# Protein LEG1 homolog (LOC106571352) in Salmo salar

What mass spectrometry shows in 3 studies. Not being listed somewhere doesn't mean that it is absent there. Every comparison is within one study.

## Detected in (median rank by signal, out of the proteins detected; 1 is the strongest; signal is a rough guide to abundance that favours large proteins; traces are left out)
• blood plasma: rank 78 of 370 (1 study)
• blood serum: rank 96 of 440 (1 study)
• pituitary gland: rank 960 of 9400 (1 study)
• telencephalon: rank 1700 of 9700 (1 study)
• optic tectum: rank 2200 of 9400 (1 study)
• cerebellum: rank 2300 of 9300 (1 study)
• medulla oblongata: rank 2500 of 9100 (1 study)